## PITHD1 (MGC159500 protein), Bos taurus

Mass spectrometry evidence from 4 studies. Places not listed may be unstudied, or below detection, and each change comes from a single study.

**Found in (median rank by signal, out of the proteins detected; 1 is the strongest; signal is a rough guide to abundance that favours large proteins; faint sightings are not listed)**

  submandibular gland	no. 1100 of 3100 (1 study)
  arcuate nucleus	no. 1300 of 4300 (1 study)
  myoblasts	no. 2200 of 4800 (1 study)
  kidney	no. 2300 of 5200 (1 study)